Title: TG 15:0_18:1_18:3

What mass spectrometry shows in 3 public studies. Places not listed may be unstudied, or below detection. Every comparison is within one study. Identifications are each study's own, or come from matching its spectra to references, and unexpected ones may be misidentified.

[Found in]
  skeletal muscle (Danio rerio) [1 study]
  bone (Homo sapiens) [1 study]
  white adipose tissue (Homo sapiens) [1 study]